# Mus musculus Cimip2a – Ciliary microtubule inner protein 2A [Q9D4K5]

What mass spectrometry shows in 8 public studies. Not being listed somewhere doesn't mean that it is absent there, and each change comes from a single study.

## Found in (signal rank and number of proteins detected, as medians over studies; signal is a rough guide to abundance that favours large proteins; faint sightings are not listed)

* sperm — #340 of 4600 (2 studies, 140 to 550)
* testis — #2200 of 5200 (5 studies, 270 to 2800)

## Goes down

* Tmem232 knockout vs wild type [sperm from the cauda epididymis of 8-week-old male mice]: 2.5x (n=3)